**ints-7 – Integrator complex subunit 7, Caenorhabditis elegans**

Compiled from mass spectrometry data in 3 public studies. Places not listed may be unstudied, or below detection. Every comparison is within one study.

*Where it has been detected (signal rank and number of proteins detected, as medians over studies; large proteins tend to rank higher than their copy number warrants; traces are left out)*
• young adult  rank 3100 of 4900 (1 study)
• whole animal  rank 4000 of 6000 (1 study)

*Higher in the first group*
• day 6 vs day 0, wild type [insoluble protein aggregates from Caenorhabditis elegans]: 1.8× (n=3)